== 26S proteasome regulatory subunit 8 (Rpt6) in Drosophila melanogaster ==

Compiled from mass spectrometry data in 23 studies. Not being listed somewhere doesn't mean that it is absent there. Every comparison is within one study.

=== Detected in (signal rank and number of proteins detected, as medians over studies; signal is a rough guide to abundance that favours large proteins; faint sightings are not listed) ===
preblastoderm embryo extract [#97 of 2500 (1 study)]
embryo [#140 of 1600 (1 study)]
S2R+ cells [#330 of 4200 (1 study)]
testis [#420 of 5700 (1 study)]
head [#430 of 4600 (4 studies, 310 to 1000)]
prepupa [#650 of 6900 (1 study)]
whole body [#480 of 3100 (3 studies, 360 to 620)]
S2 cells [#320 of 1400 (1 study)]
S2 cells (Drosophila melanogaster with Cricket paralysis virus) [#330 of 1400 (1 study)]
trachea [#260 of 700 (1 study)]
larva [#790 of 5100 (2 studies, 550 to 1000)]
midgut [#450 of 1400 (3 studies, 340 to 600)]
flight muscle [#570 of 2200 (1 study)]
male accessory gland [#730 of 1500 (1 study)]
female reproductive tract [#820 of 1700 (1 study)]

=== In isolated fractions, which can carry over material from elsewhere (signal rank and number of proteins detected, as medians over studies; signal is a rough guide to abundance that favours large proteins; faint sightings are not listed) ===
L2-4 cells, cytoplasm [#240 of 3300 (1 study)]
L2-4 cells, membranes [#380 of 3900 (1 study)]
L2-4 cells, soluble nuclear extract [#490 of 3800 (1 study)]
L2-4 cells, chromatin [#570 of 3400 (1 study)]
brain, mitochondria [#490 of 2000 (1 study)]
S2 cells, lipid droplets [#960 of 4100 (1 study)]
L2-4 cells, final pellet [#890 of 3300 (1 study)]

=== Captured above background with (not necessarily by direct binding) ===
hangover-GFP anti-GFP IP vs untagged control anti-GFP IP — nuclear extracts of Drosophila S2 cells — 2.7x (n=3)
Cmb:GFP with GFP nanobody-TurboID vs flies without Cmb:GFP — streptavidin pull-downs from testes lysates of Drosophila expressing GFP nanobody-TurboID — 3.9x (n=3)